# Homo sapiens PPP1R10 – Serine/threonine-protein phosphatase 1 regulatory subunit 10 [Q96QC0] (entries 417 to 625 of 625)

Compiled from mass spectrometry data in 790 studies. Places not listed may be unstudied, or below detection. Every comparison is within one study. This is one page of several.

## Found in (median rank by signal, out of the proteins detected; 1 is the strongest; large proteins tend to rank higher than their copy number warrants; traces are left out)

• liver metastasis  #3900 of 7000 (1 study)
• iPSC-derived astrocytes  #3900 of 6900 (3 studies, 2000 to 4700)
• endothelial colony forming cells  #4300 of 8300 (1 study)
• tumor pericytes  #3500 of 5600 (1 study)
• LM3 cells  #3400 of 5300 (1 study)
• ES-2 cells  #3300 of 4800 (1 study)
• bronchial epithelial cells  #3500 of 5500 (1 study)
• iPSC-derived microglia  #3900 of 6700 (2 studies, 3800 to 4100)
• bladder cancer cell lines  #3400 of 4900 (1 study)
• ovarian tumor  #4100 of 7300 (3 studies, 3200 to 4300)
• brain microvascular endothelial cells  #3500 of 5300 (3 studies, 3100 to 5200)
• HPAF-II cells  #3400 of 4900 (1 study)
• LGG275 astrocytoma cells  #3500 of 5300 (1 study)
• DKFZ-BT66 cells  #3700 of 5700 (1 study)
• hepatocytes  #3500 of 5200 (2 studies, 3400 to 3600)
• organotypic epidermis  #4000 of 6700 (1 study)
• blastocyst  #3700 of 5800 (1 study)
• naive T cells  #3600 of 5400 (1 study)
• IGROV1 cells  #3600 of 5200 (1 study)
• H4 cells  #3600 of 5100 (1 study)
• aortic smooth muscle cells  #3700 of 5300 (1 study)
• hepatic stellate cells  #4100 of 6400 (1 study)
• dermal fibroblasts  #4200 of 6400 (3 studies, 2200 to 5300)
• cholangiocytes  #4600 of 7500 (1 study)
• differentiated neural progenitor cells  #4100 of 5900 (1 study)
• VL-17A cells  #4200 of 6100 (1 study)
• enteroids  #4200 of 6300 (1 study)
• synovial membrane  #4500 of 7000 (1 study)
• brain  #4300 of 6300 (1 study)
• skin organoid epidermis  #4700 of 7100 (1 study)
• IMR-90 cells  #5000 of 7500 (1 study)

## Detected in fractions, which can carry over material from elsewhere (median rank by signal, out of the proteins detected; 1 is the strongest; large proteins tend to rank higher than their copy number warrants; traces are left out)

• REH cells, nucleus  #200 of 1400 (1 study)
• HAP1 cells, nucleus  #280 of 2400 (1 study)
• Huh7 cells, nucleus  #540 of 4200 (1 study)
• Jurkat cells, nucleus  #400 of 1900 (1 study)
• HEK293F cells, nucleus  #700 of 5100 (1 study)
• HEK293 cells, chromatin  #690 of 4500 (1 study)
• RPE1 cells, chromatin  #700 of 4600 (1 study)
• fibroblasts, nucleus  #850 of 6600 (1 study)
• fibroblasts, nucleus (Homo sapiens with Murine respirovirus)  #870 of 6600 (1 study)
• K562 cells, NP-40-soluble fraction  #880 of 5400 (1 study)
• HEK293 cells, exported nanoparticle-condensate complexes  #620 of 2500 (1 study)
• HCT116 cells, nucleus  #620 of 2300 (1 study)
• BEAS-2B cells, nucleus  #800 of 3600 (1 study)
• HEK293 cells, Sarkosyl-soluble fraction  #780 of 3300 (1 study)
• LNCaP cells, extracellular vesicles  #890 of 3800 (1 study)
• HEK293 cells, nucleoplasm  #980 of 4000 (1 study)
• naive pluripotent stem cells, chromatin  #1200 of 5600 (1 study)
• foreskin fibroblasts, nucleus  #1100 of 4500 (1 study)

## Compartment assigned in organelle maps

• nucleus  U2OS cells, NCI-H1975 cells, NCI-H2009 cells, NCI-H727 cells, Flp-In 293 cells, HEK293 cells, SGBS preadipocytes, iNeurons, CFBE41o- cells

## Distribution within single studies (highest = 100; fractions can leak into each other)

• autonomic ganglia cancer cell lines 100, prostate cancer cell lines 88, endometrium cancer cell lines 76, upper aerodigestive tract cancer cell lines 75, down to kidney cancer cell lines 41
• UT-7 cells 100, EOL-1 cells 93, RS4;11 cells 84, OCI-AML3 cells 81, down to HL-60 cells 31
• SU.86.86 cells 100, KYSE-270 cells 90, TT cells 50, COR-L24 cells 41
• HuH-1 cells 100, PLC/PRF/5 cells 77, HLF cells 75, Hep3B cells 69, down to SNU-387 cells 29
• MIA PaCa-2 cells 100, HPAC cells 89, Panc 10.05 cells 76, AsPC-1 cells 75, down to SW1990 cells 45
• fractions of neural stem cells: nucleus 100, whole 32, cytosol 24
• fractions of HEK293T cells: whole 100, microsomes 78, SEC61b-positive ER membrane vesicles 36

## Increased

• migrasomes purified from human 786-O renal carcinoma cells; ITM2B knockdown vs control: 1.6× (n=3)
• primary B cells isolated from human peripheral blood and cultured; EBV infection (14 days) vs uninfected: 1.3× (n=3)
• surgically resected breast tissue from patients with triple-negative breast cancer; triple-negative breast tumor vs matched adjacent non-tumor tissue: 2× (n=9)
• human FreeStyle 293-F (HEK293) suspension cells; AAV5 triple transfection (72 h) vs mock transfection: 1.6× (n=3)
• human HEK293T cells; cPDS vs untreated: 1.5× (n=5)
• human HFF-1 foreskin fibroblasts; HCMV infection (72 h) vs mock, in wild-type cells: 1.5× (n=4)
• human HFF-1 foreskin fibroblasts; HCMV infection (72 h) vs mock, in ZAP knockout cells: 2× (n=4)
• human HT-29 colorectal adenocarcinoma cells; 50 µM mitragynine (24 h) vs DMSO vehicle: 2.3× (n=5)
• human induced pluripotent stem cells 201B7 vs human dermal fibroblasts HDF1388 in culture; iPSC 201B7 vs parental dermal fibroblasts: 1.8× (n=3)
• human NGN3-inducible iPSC-derived neurons (NGN3m line) differentiated in culture; day 1 vs day 0 of doxycycline-induced NGN3 differentiation: 1.7× (n=3)
• human NGN3-inducible iPSC-derived neurons (NGN3m line) differentiated in culture; day 5 vs day 0 of doxycycline-induced NGN3 differentiation: 1.7× (n=3)
• human Ff-I01 iPSCs differentiated into hepatocyte-like cells in 2D culture; day 4 of differentiation vs day 0 iPSCs: 1.4× (n=2)
• human Ff-I01 iPSCs differentiated into hepatocyte-like cells in 2D culture; day 7 of differentiation vs day 0 iPSCs: 1.9× (n=3)
• human Ff-I01 iPSCs differentiated into hepatocyte-like cells in 2D culture; day 9 of differentiation vs day 0 iPSCs: 1.8× (n=3)
• human Ff-I01 iPSCs differentiated into hepatocyte-like cells in 2D culture; day 11 of differentiation vs day 0 iPSCs: 1.4× (n=3); this study has 2 more such comparisons
• human Jurkat T cells; activation for 6 h vs unstimulated: 1.6× (n=3)
• liver tissue from patients with hepatocellular carcinoma; hepatocellular carcinoma tumor vs adjacent non-tumor tissue: 2.8× (n=124)
• human LM3 hepatocellular carcinoma cells; MALAT1 knockdown vs negative control: 3.2× (n=3)
• cytosolic fraction of human MB135 myoblasts with inducible PABPN1 Ala16; doxycycline-induced expanded PABPN1 (Ala16) vs vehicle: 1.6× (n=3)
• human MDA-MB-231 breast cancer cells vs human MCF-10A breast epithelial cells; MDA-MB-231 triple-negative breast cancer cells vs non-tumorigenic MCF-10A cells: 4.1× (n=9)
• human primary myoblasts from quadriceps muscle; Zika virus Pf13 (48 h) vs mock-infected: quantified only in Pf13 48 h (n=3)
• human SW620 colorectal cancer cells; oxaliplatin vs untreated, both with OGT knockdown: 2.3× (n=3)
• human THP-1 cells; Semliki Forest virus infection vs mock: 1.7× (n=4)
• primary human umbilical vein endothelial cells (HUVEC); 1 mM glyoxal (48 h) vs untreated: 1.6× (n=4)

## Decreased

• brain organoids derived from human induced pluripotent stem cells; prototypic OROV BeAn infection vs mock: 1.5× (n=3)
• 10-week cortical organoids differentiated from human induced pluripotent stem cells vs human induced pluripotent stem cells (UCLiOO017-A-1 line); cortical organoids (IDMA medium) vs undifferentiated iPSCs: 1.6× (n=3)
• 10-week cortical organoids differentiated from human induced pluripotent stem cells vs human induced pluripotent stem cells (UCLiOO017-A-1 line); cortical organoids (BrainPhys medium) vs undifferentiated iPSCs: 14× (n=3)
• H9 human embryonic stem cells differentiating into induced neurons by NGN2 induction; day 8 vs day 0 of neuronal differentiation: 1.3× (n=2)
• H9 human embryonic stem cells differentiating into induced neurons by NGN2 induction; day 10 vs day 0 of neuronal differentiation: 1.3× (n=2)
• human iPSC-derived cells carrying doxycycline-inducible NGN2, cultured feeder-free; day 7 of neuronal induction vs undifferentiated iPSCs: 1.9× (n=3)
• human iPSC-derived cells carrying doxycycline-inducible NGN2, cultured feeder-free; day 14 of neuronal induction vs undifferentiated iPSCs: 2.5× (n=3)
• human iPSC-derived cardiomyocytes; day 60 vs day 5 of maturation, wild type: 4.8× (n=3)
• human iPSC-derived cardiomyocytes; day 60 vs day 5 of maturation, cTnC D65A mutant: 3.7× (n=3)
• human induced pluripotent stem cells differentiated into keratinocytes in culture; day 17 of differentiation vs day 0: 1.6× (n=5)
• human KOLF2.1J iPSCs differentiated into neurons in culture; day 10 of neuronal differentiation vs undifferentiated iPSCs: 1.7× (n=5)
• human KOLF2.1J iPSCs differentiated into neurons in culture; day 14 of neuronal differentiation vs undifferentiated iPSCs: 2.4× (n=5)
• human KOLF2.1J iPSCs differentiated into neurons in culture; day 21 of neuronal differentiation vs undifferentiated iPSCs: 2.5× (n=5)
• human KOLF2.1J iPSCs differentiated into neurons in culture; day 28 of neuronal differentiation vs undifferentiated iPSCs: 2.5× (n=5)
• human iPSC-derived (KOLF2.1J) neurons differentiated for 21 days; HSV-1 (MOI 1, 5 days) vs mock infection: 1.6× (n=3)
• human K562 chronic myeloid leukemia cells and their imatinib-resistant derivative ImR; imatinib-resistant ImR vs parental K562, both drug-free: 1.3× (n=4)
• immortalized human KM155C25 skeletal muscle satellite cells; differentiation day 4 (96 h) vs proliferating myoblasts (day -1): 1.4× (n=3)
• human MDA-MB-231 breast cancer cells; palbociclib (7 days) vs DMSO, in serum-containing medium: 1.5× (n=2)
• human MDA-MB-231 breast cancer cells; palbociclib (7 days) vs DMSO, serum-free medium for the last 24 h: 1.5× (n=3)
• human OV231 ovarian cancer cells; wheldone (1 µM, 24 h) vs DMSO: 1.6× (n=3)
• human PaTu-8902 pancreatic cancer cells; 5 uM brequinar (24 h) vs DMSO: 1.8× (n=3)
• human PaTu-8902 pancreatic cancer cells; 500 nM brequinar (7 days) vs DMSO: 1.5× (n=3)
• human PaTu-8902 pancreatic cancer cells; 5 uM brequinar (7 days) vs DMSO: 2× (n=3)
• human PaTu-8988T pancreatic cancer cells; 5 uM brequinar (24 h) vs DMSO: 1.8× (n=3)
• human ReNcell neural stem cells differentiated into neurons; day 18 vs day 0 of neuronal induction, 2D culture: 2.2× (n=2)
• human ReNcell neural stem cells differentiated into neurons; day 18 vs day 0 of neuronal induction, 3D culture: 3× (n=2)
• human RPE1 cells arrested in G1 with palbociclib; palbociclib 6 days vs 2 days: 1.4× (n=3)
• human SH-SY5Y neuroblastoma cells; retinoic acid (7 days) vs vehicle: 1.8× (n=3)
• human SH-SY5Y neuroblastoma cells; differentiation for 10 days vs undifferentiated, wild type: 1.6× (n=3)
• human SW1222 colorectal cancer cells; acidic pH 6.4 vs pH 7.4, both in hypoxia: 1.5× (n=3)
• human WI-38 fibroblast cells; aging vs control: 2×

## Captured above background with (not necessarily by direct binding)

• RIME pull-downs from human 42D enzalutamide-resistant prostate cancer cells; ARNTL pull-down vs IgG, enzalutamide-resistant 42D cells: 2.8× (n=4)
• streptavidin pull-downs of biotinylated proteins from human AD-293 cells transiently expressing BirA* fusions, grown with biotin; BirA*-TLK2 pull-down vs BirA* alone: 3.9× (n=9)
• streptavidin pull-downs of biotinylated proteins from fixed human cultured cells; XIST RNA FISH+ labeling vs control: 4.9× (n=3)
• BioID proximity-labeling pull-downs from human Flp-In T-REx 293 cells; BirA-ADAR1 p110 EAA mutant vs BirA-GFP, both poly(I:C) treated: 2.7× (n=3)
• lncRNA RAP-MS pull-downs from human foreskin fibroblasts lytically infected with HCMV Toledo; RNA4.9 sense probe vs antisense probe: quantified only in RNA4.9 sense (n=2)
• co-immunoprecipitates from human foreskin fibroblasts (HFF); anti-PP1 pull-down vs control IgG, mock-infected, 96 h: quantified only in PP1 mock 96 h (n=3)
• anti-HA pull-downs from formaldehyde-crosslinked human HAP1 cells; SRBD1-HA pull-down vs parental cells without HA tag: 2× (n=4)
• streptavidin pull-downs from human HCT116 cells; base-edited endogenous p53-BirA* fusion vs uncut T2A-BirA* cells (no guide RNA): 2.2× (n=3)
• streptavidin pull-downs from human HCT116 cells; ZC3H4-TurboID pull-down vs wild-type control pull-down: 32× (n=5)
• Strep-Tactin pull-downs from human HEK293 Flp-In T-REx cells stably expressing Strep-HA tagged bait proteins; PP1alpha pull-down vs GFP alone: 290× (n=3)
• streptavidin pull-downs of biotinylated proteins from human HEK293 cells expressing BioID2 fusions; nsp1-BioID2 pull-down vs BioID2-HA control pull-down: quantified only in nsp1-BioID2 (n=2)
• streptavidin pull-downs from human HEK293 cells; BirA*Flag-tLT330 pull-down vs BirA*Flag alone: 3.3× (n=3)
• pull-downs with recombinant AMP-Rlig1 from lysates of human HEK293 Rlig1-knockout cells vs pull-downs with beads alone from lysates of human HEK293 Rlig1-knockout cells; AMP-Rlig1 pull-down vs bead control, unstressed cells: 5.9× (n=3)
• pull-downs with recombinant K57A-Rlig1 from lysates of human HEK293 Rlig1-knockout cells vs pull-downs with beads alone from lysates of human HEK293 Rlig1-knockout cells; K57A-Rlig1 pull-down vs bead control, unstressed cells: 4.3× (n=3)
• pull-downs with recombinant K57A-Rlig1 from lysates of human HEK293 Rlig1-knockout cells vs pull-downs with beads alone from lysates of human HEK293 Rlig1-knockout cells; K57A-Rlig1 pull-down vs bead control, menadione-treated cells: 2.7× (n=3)
• pull-downs from the nuclear fraction of DSP-crosslinked human HEK293-F cells; anti-CCT3 IP vs mock IgG IP, nuclear fraction: quantified only in nucleus CCT3 (n=4)
• streptavidin pull-downs from human HEK 293-FT cells; BirA-PABPN1 pull-down vs mock, both with non-targeting siRNA: quantified only in PABPN1 siNT (n=2)
• human HEK293T cells, nucleus proximity-labeling samples; BmTyr with Cu labeling vs untransfected: quantified only in BmTyr Cu (n=3)
• anti-FLAG pull-downs from human HEK293T cells; PPP1CA-FLAG pull-down (non-targeting siRNA) vs empty FLAG vector: quantified only in PPP1CA siCTRL (n=3)
• anti-FLAG pull-downs from human HEK293T cells; PPP1CA-FLAG pull-down (URI1 siRNA) vs empty FLAG vector: quantified only in PPP1CA siURI1 (n=3)
• NeutrAvidin pull-downs of biotinylated proteins from human HEK293T cells overexpressing PARP-7 fusion proteins; Myc-BirA*-PARP-7 proximity labeling vs GFP-PARP-7 control: quantified only in BirA*-PARP-7 (n=2)
• human 293T cells; organic solvent extraction of cross-linked nucleic acid-protein complexes vs total cell lysate: 5.8× (n=3)
• streptavidin pull-downs from human HEK293T cells expressing TurboID, treated with biotin; TurboID-FOXQ1 pull-down vs TurboID alone: quantified only in TurboID-FOXQ1 (n=4)
• streptavidin pull-downs from human 293T cells expressing TurboID; TurboID-FOXL1 pull-down vs TurboID alone: 4.2× (n=3)
• streptavidin pull-downs from human 293T cells expressing TurboID; TurboID-FOXN4 pull-down vs TurboID alone: 5.8× (n=3)
• anti-FLAG pull-downs from human HEK293T cells transiently transfected with 3xFLAG constructs; 3xFLAG-DIDO3 pull-down vs empty vector: 2.1× (n=3)
• anti-FLAG pull-downs from human HEK293T cells transiently transfected with 3xFLAG constructs; 3xFLAG-DIDO3 ΔN pull-down vs empty vector: 5.4× (n=3)
• anti-GFP pull-downs from human HEK293T cells transfected with GFP constructs; BBS6-GFP pull-down vs GFP alone: 2.2× (n=4)
• centrosome-bait immunoprecipitates from iPSC-derived human neural stem cells (day 15); CEP63 pull-down vs no-antibody control, DMSO-treated: quantified only in CEP63 DMSO (n=4)
• RIME pull-downs from human LNCaP prostate cancer cells; ARNTL pull-down vs IgG, cells in FBS: 2× (n=4)
• RIME pull-downs from human LNCaP prostate cancer cells; ARNTL pull-down vs IgG, cells treated with enzalutamide for 48 h: 2.3× (n=4)
• His6-tagged bait pull-downs on m-IMAC columns from human MCF-7 cell lysate; His6-Max pull-down vs His6-GFP control pull-down: 3× (n=3, technical repeats)
• streptavidin pull-downs of biotinylated proteins from human MRC-5/hTERT lung fibroblasts expressing TurboID fusions; IRF9-TurboID vs TurboID-GFP, both with IFN-α2 for 20 min: 7.5× (n=3)
• streptavidin pull-downs of biotinylated proteins from human MRC-5/hTERT lung fibroblasts expressing TurboID fusions; IRF9-TurboID vs TurboID-GFP, both with IFN-α2 for 120 min: 4.6× (n=3)
• pull-downs from nuclear and chromatin lysates of human THP-1 cells; CDK11 pull-down vs rabbit IgG, DMSO-treated cells: quantified only in CDK11 DMSO (n=3)
• BioID proximity-labelled proteins from human T-REx HEK293 cells; NS5 BioID vs negative control: 2.8× (n=4)
• streptavidin pull-downs from human U2OS cell lines stably expressing TurboID constructs; TurboID-PML wild type vs TurboID alone: quantified only in PML WT (n=3)
• streptavidin pull-downs from human U2OS cell lines stably expressing TurboID constructs; TurboID-PML 3MAS mutant vs TurboID alone: quantified only in PML 3MAS (n=3)
• anti-HA pull-downs of the chromatin fraction from human U2OS SPT6-AID cells; HA-RPB3 pull-down vs untagged control pull-down: 4.4× (n=3)
• anti-telomere-factor ChIP pull-downs of crosslinked chromatin from human U2OS cells; TRF2 ChIP vs IgG ChIP: quantified only in TRF2 ChIP (n=4)
• anti-TRF2 ChIP from crosslinked human U2OS cells vs anti-IgG ChIP from crosslinked human U2OS cells; TRF2 ChIP vs IgG ChIP: quantified only in TRF2 ChIP (n=4)
• streptavidin pull-downs from human U2OS Flp-In T-REx cells expressing TurboID fusions, induced with tetracycline for 24 h; TurboID-Δ133p53α pull-down vs TurboID alone: 2.7× (n=3)
• streptavidin pull-downs from human U2OS Flp-In T-REx cells expressing TurboID fusions, induced with tetracycline for 24 h; TurboID-Δ133p53β pull-down vs TurboID alone: 3.6× (n=3)

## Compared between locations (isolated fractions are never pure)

• Homo sapiens CD4+ T cells; nucleus vs cytosol, resting cells: 12× higher (n=3)
• Homo sapiens cultured cells; nucleus vs cytoplasm in mock-infected cells: 190× higher (n=4)
• Homo sapiens; fibroblasts vs iPSCs: 1.4× lower (n=3)
• Homo sapiens; foreskin fibroblasts vs H9 embryonic stem cells: 1.4× lower (n=3)
• Homo sapiens; foreskin fibroblasts vs HS980 embryonic stem cells: 1.4× lower (n=3)
• Homo sapiens foreskin fibroblasts; nuclear vs cytoplasmic fraction, mock-infected: 15× higher (n=3)
• Homo sapiens HEK293F cells; nuclear fraction vs cytoplasmic fraction: 13× higher (n=4)
• human HEK293T cells expressing cleavable epitope-tagged SEC61b; microsomes vs cell lysate: 1.3× lower (n=3)
• Homo sapiens; HUVECs vs iPSCs: 2.4× lower (n=3)
• sorted cells of the IDH1-mutant astrocytoma-derived line LGG275 after growth factor withdrawal; CD44-negative GLAST-negative oligodendrocyte-like cells vs CD44-positive GLAST-positive astrocyte-like cells: 1.6× higher (n=3)
• human neural stem cells; nucleus vs whole cell input: 2.9× higher (n=4)
• human neural stem cells; nucleus vs cytosol: 4.1× higher (n=4)
• Homo sapiens; SCC-25 cells vs HSC-6 cells: 2.1× lower (n=3)

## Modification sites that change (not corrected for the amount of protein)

• K155 acetylation (Q96QC0): human HAP1 cells; MS-275 (3 µM, 24 h) vs untreated: 1.5× higher (n=3)
• S247 phosphorylation (Q96QC0): human ML-1 cells; 10% serum (10 min) vs untreated: 16× higher (n=4)
• S247 phosphorylation (Q96QC0): human RPE-1 retinal pigment epithelial cells; DYRK1A(WT)-SFB overexpression vs parental: 1.8× lower (n=4)
• S247 phosphorylation (Q96QC0): human RPE-1 retinal pigment epithelial cells; kinase-dead DYRK1A(K188R)-SFB vs wild-type DYRK1A-SFB overexpression: 1.5× higher (n=4)
• S313 phosphorylation (Q96QC0): human BL-2 Burkitt lymphoma cells; 30 min anti-IgM stimulation vs unstimulated, both with DMSO solvent: 1.5× higher (n=2)
• S313 phosphorylation (Q96QC0): human NCI-H358 lung cancer cells; MRTX1257 (24 h) vs DMSO: 1.4× lower (n=4)
• S313 phosphorylation (Q96QC0): human NCI-H358 lung cancer cells; MRTX1257 (72 h) vs DMSO: 1.4× lower (n=4)
• S313 phosphorylation (Q96QC0): human HEL erythroleukemia cells carrying JAK2 V617F; YBX1 shRNA knockdown vs non-targeting shRNA: 2.7× lower (n=4)
• S313 phosphorylation (Q96QC0): human Jurkat T cells; activation for 15 min vs unstimulated: 2× higher (n=3)
• S313 phosphorylation (Q96QC0): human Jurkat T cells; activation for 6 h vs unstimulated: 2.4× higher (n=3)
• S313 phosphorylation (Q96QC0): human Jurkat T cells; activation for 18 h vs unstimulated: 1.7× higher (n=3)
• S313 phosphorylation (Q96QC0): human MCF-7 breast cancer cells; FGF4 (1 h) vs untreated: 1.6× higher (n=3)
• S313 phosphorylation (Q96QC0): human OVCAR5 ovarian cancer cells; cisplatin for 24 h vs untreated, V5 control cells: 2.2× lower (n=4)
• S313 phosphorylation (Q96QC0): human OVCAR5 ovarian cancer cells; cisplatin for 24 h vs untreated, V5-CT45 cells: 2.6× lower (n=4)
• S313 phosphorylation (Q96QC0): human PANC-1 pancreatic carcinoma cells; vvDD-IL2 vaccinia virus infection vs mock: 1.4× higher (n=4)
• S313 phosphorylation (Q96QC0): human skin-derived mast cells cultured from skin; SCF (8 min) vs untreated: 5.3× higher (n=3)
• S313 phosphorylation (Q96QC0): human skin-derived mast cells cultured from skin; SCF (30 min) vs untreated: 6.5× higher (n=3)
• S313 phosphorylation (Q96QC0): human skin-derived mast cells cultured from foreskin tissue; SCF (8 min) vs untreated: 5.3× higher (n=3)
• S313 phosphorylation (Q96QC0): human skin-derived mast cells cultured from foreskin tissue; SCF (30 min) vs untreated: 6.5× higher (n=3)
• S313 phosphorylation (Q96QC0): CMAS knockout THP-1 macrophages stimulated with LPS; lipid-tethered Siglec-9 glycopolypeptide vs vehicle, both with LPS for 5 min: 1.7× higher (n=3)
• S382 phosphorylation (Q96QC0): human OVCAR5 ovarian cancer cells; cisplatin for 24 h vs untreated, V5-CT45 cells: 1.9× lower (n=4)
• S382 phosphorylation (Q96QC0): human pluripotent stem cells differentiating into cerebral organoids; 4 days vs 0 min of differentiation: 2.2× higher (n=4)
• S382 phosphorylation (Q96QC0): human U251 glioblastoma cells; 10 µM ALGERNON (72 h) vs untreated: 2.6× lower (n=4)
• S398 phosphorylation (Q96QC0): human PANC-1 pancreatic carcinoma cells; vvDD-IL2 vaccinia virus infection vs mock: 1.4× lower (n=4)
• S398 phosphorylation (Q96QC0): human retinal pigment epithelial cells; USP7 inhibitor (2 h) vs untreated: 2.1× higher (n=3)
• S398 phosphorylation (Q96QC0): human retinal pigment epithelial cells; USP7 inhibitor (4 h) vs untreated: 1.9× higher (n=2)
• S398 phosphorylation (Q96QC0): human retinal pigment epithelial cells; okadaic acid vs untreated: 1.6× higher (n=3)
• S545 phosphorylation (Q96QC0): human NCI-H358 lung cancer cells; MRTX1257 (24 h) vs DMSO: 1.3× higher (n=4)
• S545 phosphorylation (Q96QC0): human MIA PaCa-2 pancreatic cancer cells; MRTX1257 (24 h) vs DMSO: 1.5× higher (n=4)
• S545 phosphorylation (Q96QC0): human retinal pigment epithelial cells; USP7 inhibitor (2 h) vs untreated: 1.8× lower (n=3)
• S545 phosphorylation (Q96QC0): human retinal pigment epithelial cells; USP7 inhibitor (4 h) vs untreated: 1.9× lower (n=2)
• S545 phosphorylation (Q96QC0): human SW837 colorectal cancer cells; MRTX1257 (24 h) vs DMSO: 1.3× higher (n=4)
• S545 phosphorylation (Q96QC0): human U251 glioblastoma cells; 10 µM ALGERNON (72 h) vs untreated: 1.8× lower (n=4)
• T256 phosphorylation (Q96QC0): human cardiac myocytes (HCM) in culture; 10% serum (10 min) vs untreated: 1.8× higher (n=4)
• T256 phosphorylation (Q96QC0): human OVCAR5 ovarian cancer cells; cisplatin for 24 h vs untreated, V5-CT45 cells: 1.8× lower (n=4)
• T256 phosphorylation (Q96QC0): human SW-480 colorectal adenocarcinoma cells; LB-100 (4 µM, 12 h) vs untreated: 2.3× higher (n=4)
• T269 phosphorylation (Q96QC0): human BL-2 Burkitt lymphoma cells; 30 min anti-IgM stimulation vs unstimulated, both with DMSO solvent: 3× lower (n=2)
• T269 phosphorylation (Q96QC0): human PANC-1 pancreatic carcinoma cells; vvDD-IL2 vaccinia virus infection vs mock: 1.5× lower (n=4)
• T315 phosphorylation (Q96QC0): human PANC-1 pancreatic carcinoma cells; vvDD-IL2 vaccinia virus infection vs mock: 1.3× higher (n=4)
• T315 phosphorylation (Q96QC0): human RPE-1 retinal pigment epithelial cells; kinase-dead DYRK1A(K188R)-SFB vs wild-type DYRK1A-SFB overexpression: 1.5× lower (n=4)